## Uncharacterized protein (PF3D7_1371800) in Plasmodium falciparum [A0A146M1M7]

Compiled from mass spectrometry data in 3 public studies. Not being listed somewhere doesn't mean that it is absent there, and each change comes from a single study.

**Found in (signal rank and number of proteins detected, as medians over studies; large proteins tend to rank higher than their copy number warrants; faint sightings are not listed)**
• asexual blood stage (Plasmodium falciparum with Homo sapiens)	no. 1600 of 5900 (1 study)
• cultured cells	no. 1300 of 3500 (1 study)
• gametocytes	no. 2400 of 4300 (1 study)

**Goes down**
• DPL deletion vs wild type, day 12, in Plasmodium falciparum IGP2 gametocytes in cultured human red blood cells: 2.1-fold (n=4)